== Proteins co-purifying with FLAG-tagged HCK from human HCT116 colorectal cancer cells ==

FLAG-tagged HCK, a Src-family tyrosine kinase normally expressed in myeloid cells, was introduced into HCT116 cells and pulled down with anti-FLAG beads; empty-vector pull-downs served as background. HCT116 is a colorectal cancer line carrying a KRAS G13D mutation at levels that drive transformation.

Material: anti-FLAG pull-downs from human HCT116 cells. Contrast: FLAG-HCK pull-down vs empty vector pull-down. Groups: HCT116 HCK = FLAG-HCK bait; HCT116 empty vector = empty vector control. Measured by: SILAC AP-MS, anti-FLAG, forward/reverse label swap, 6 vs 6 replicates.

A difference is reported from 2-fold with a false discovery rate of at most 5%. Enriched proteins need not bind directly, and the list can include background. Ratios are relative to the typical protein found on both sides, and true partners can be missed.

Of 651 proteins tested, 14 were enriched.

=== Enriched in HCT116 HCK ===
  HCK [P08631]  11x, 6/6 agree
  CDC37 [Q16543]  5.6x, 6/6 agree
  LMNA [P02545]  4.8x, 5/5 agree
  HSP90AA1 [P07900]  4.1x, 6/6 agree
  HSP90AB2P [Q58FF8]  3.8x, 6/6 agree
  TXNDC12 [O95881]  3.5x, 6/6 agree
  SLIRP [Q9GZT3]  3.5x, 6/6 agree
  LRPPRC [P42704]  2.9x, 6/6 agree
  HSPB1 [P04792]  2.7x, 6/6 agree
  HSP90AB1/HSP90AB3P [P08238]  2.7x, 6/6 agree
  DSP [P15924]  2.6x, 5/5 agree
  FMR1 [Q06787]  2.6x, 3/3 agree
  SCD [O00767]  2.5x, 4/4 agree
  CAPRIN1 [Q14444]  2.1x, 5/6 agree

CDC37 and HSP90 isoforms stand out with the bait, consistent with HCK being handled as an HSP90-CDC37 kinase client. Lamin A/C, stearoyl-CoA desaturase and FMR1 are also enriched, but lamins and membrane enzymes are common background in such pull-downs and should be read cautiously.